## Hordeum vulgare M0XW49 – S4 RNA-binding domain-containing protein

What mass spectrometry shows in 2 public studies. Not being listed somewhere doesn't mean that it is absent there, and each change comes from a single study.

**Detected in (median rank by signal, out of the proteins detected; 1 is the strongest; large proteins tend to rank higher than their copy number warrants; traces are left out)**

- root tip	#75 of 3900 (1 study)
- root	#130 of 1900 (1 study)
- shoot	#150 of 1800 (1 study)

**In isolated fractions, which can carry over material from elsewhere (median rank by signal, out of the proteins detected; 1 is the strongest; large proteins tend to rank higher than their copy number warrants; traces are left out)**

- root tip, chromosome-depleted fraction	#240 of 4200 (1 study)
- root tip, chromosomes	#250 of 3400 (1 study)